GSA2 Glutamate-1-semialdehyde 2,1-aminomutase 2, chloroplastic, Arabidopsis thaliana

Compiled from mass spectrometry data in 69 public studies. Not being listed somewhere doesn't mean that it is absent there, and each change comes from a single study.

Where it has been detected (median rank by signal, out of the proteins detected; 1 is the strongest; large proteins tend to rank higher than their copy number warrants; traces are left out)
* shoot — rank 160 of 4100 (6 studies, 88 to 300)
* rosette — rank 140 of 2500 (5 studies, 76 to 200)
* seedling (Arabidopsis thaliana with Actinacidiphila bryophytorum) — rank 140 of 2400 (1 study)
* seedling (Arabidopsis thaliana with Actinacidiphila cocklensis) — rank 140 of 2400 (1 study)
* leaf epidermis (Arabidopsis thaliana with Fusarium graminearum) — rank 190 of 3600 (1 study)
* seedling — rank 230 of 3800 (19 studies, middle half 140 to 420)
* leaf epidermis — rank 250 of 3700 (1 study)
* cell suspension culture — rank 310 of 4800 (1 study)
* leaf — rank 230 of 2100 (17 studies, middle half 180 to 370)
* whole plant — rank 430 of 4600 (5 studies, 99 to 780)
* cultured cells — rank 540 of 3500 (3 studies, 300 to 1500)
* root — rank 1400 of 7100 (4 studies, 1300 to 3100)
* dry seed — rank 1500 of 2800 (1 study)
* seed — rank 4200 of 7800 (1 study)

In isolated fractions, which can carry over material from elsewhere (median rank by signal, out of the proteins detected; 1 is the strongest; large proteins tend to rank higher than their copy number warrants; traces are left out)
* cell suspension culture, soluble fraction — rank 300 of 6000 (1 study)
* leaf, apoplastic fluid — rank 140 of 1300 (1 study)
* leaf, chloroplasts — rank 150 of 1400 (1 study)
* leaf, membranes — rank 330 of 2000 (2 studies, 160 to 490)
* rosette, apoplast — rank 220 of 820 (1 study)
* leaf apoplast, apoplastic fluid — rank 360 of 1800 (1 study)
* leaf apoplast, apoplastic fluid (Arabidopsis thaliana with Albugo laibachii) — rank 400 of 2000 (1 study)
* leaf, cell wall — rank 430 of 2300 (1 study)
* leaf apoplast, apoplastic fluid (Arabidopsis thaliana with Albugo candida) — rank 540 of 2000 (1 study)
* hypocotyl, cytosol — rank 720 of 2900 (1 study)

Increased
* YFP-AFP2 overexpression vs dwa1 dwa2 double mutant, both in dwa1 dwa2 background — dry seeds of Arabidopsis thaliana — 3.2x (n=3)
* 48 h vs 26 h after imbibition — seeds of Arabidopsis thaliana Col-0 — 14x (n=3)
* 72 h vs 48 h after imbibition — seeds of Arabidopsis thaliana Col-0 — 5.4x (n=3)
* 24 h white light vs 0 h (etiolated) — whole seedlings of Arabidopsis thaliana Col-0 grown 3 days in the dark — 3x (n=3)
* 48 h white light vs 0 h (etiolated) — whole seedlings of Arabidopsis thaliana Col-0 grown 3 days in the dark — 3.6x (n=3)
* 72 h white light vs 0 h (etiolated) — whole seedlings of Arabidopsis thaliana Col-0 grown 3 days in the dark — 3.6x (n=3)
* 96 h white light vs 0 h (etiolated) — whole seedlings of Arabidopsis thaliana Col-0 grown 3 days in the dark — 3.7x (n=3)
* light-grown vs dark-grown — Arabidopsis thaliana cell suspension cultures — 1.7x (n=4)

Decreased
* phosphate vs phosphate-starved — Arabidopsis thaliana suspension cell cultures — 1.6x (n=4)
* combined high light and chilling stress (72 h) vs control conditions, in Col-0 — rosette leaves of Arabidopsis thaliana Col-0 plants — 1.6x (n=3)
* simultaneous copper and iron deficiency vs control — rosette leaves of hydroponically grown Arabidopsis thaliana Col-0 plants — 1.5x (n=4)
* gnat7 knockout vs wild type — rosette leaves of 7-week-old Arabidopsis thaliana Col-0 plants grown in short days — 1.6x (n=4)
* Cvi-0 vs Col-0, imbibed seeds, monosomal fraction — seeds of Arabidopsis thaliana accession Cvi-0 vs seeds of Arabidopsis thaliana accession Col-0 — 3.8x (n=3)
* 150 mM NaCl for 2 days vs untreated, in Col-0 — seedlings of Arabidopsis thaliana Col-0 — 2x (n=3)
* lincomycin vs untreated, in Col-0 — 6-day-old Arabidopsis thaliana Col-0 seedlings — 3.2x (n=3)
* lincomycin vs untreated, in gun1-102 mutant — 6-day-old Arabidopsis thaliana gun1-102 mutant seedlings — 3.1x (n=3)
* var1-1 mutant vs wild type, under cold stress at 12 °C — whole Arabidopsis thaliana plants — 1.7x (n=3)
* nitrogen starvation vs control with nitrogen — Arabidopsis thaliana Col-0 plants — 2.6x (n=4)
* carbon starvation vs control with carbon, in atg5 knockout — Arabidopsis thaliana plants — 2.7x (n=4)
* nitrogen starvation vs control with nitrogen, in atg5 knockout — Arabidopsis thaliana plants — 4.9x (n=4)
* carbon starvation vs control with carbon, in atg7 knockout — Arabidopsis thaliana plants — 1.9x (n=4); this study has 3 more such comparisons

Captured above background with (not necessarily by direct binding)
* SWP73A-YFP pull-down vs YFP-only control — anti-GFP pull-downs from three-week-old Arabidopsis thaliana plants — 3.4x (n=6)